**Putative ribokinase (BT_3576), Bacteroides thetaiotaomicron [Q8A1T2]**

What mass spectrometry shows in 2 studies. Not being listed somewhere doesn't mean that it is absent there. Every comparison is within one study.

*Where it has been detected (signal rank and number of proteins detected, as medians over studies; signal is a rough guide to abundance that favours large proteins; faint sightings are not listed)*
cultured cells (Bacteroides thetaiotaomicron with Agathobacter rectalis): rank 860 of 2000 (1 study)
cultured cells: rank 960 of 2000 (1 study)

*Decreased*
rokA (glucokinase) deletion vs wild type, in whole cells of Bacteroides thetaiotaomicron VPI-5482: 1.7x (n=5)
rokA deletion in ppGpp0 background vs ppGpp0 alone, in whole cells of Bacteroides thetaiotaomicron VPI-5482: 2x (n=6)